# CDH2 (Uncharacterized protein), Equus caballus [ENSECAP00000008422]

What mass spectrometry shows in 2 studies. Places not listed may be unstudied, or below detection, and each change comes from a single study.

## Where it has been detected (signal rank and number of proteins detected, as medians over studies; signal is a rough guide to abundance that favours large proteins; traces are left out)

- left ventricle | #340 of 4500 (1 study)
- right ventricle | #450 of 4600 (1 study)
- left atrium | #610 of 4500 (1 study)
- right atrium | #700 of 4800 (1 study)
- myofibroblasts | #780 of 3200 (1 study)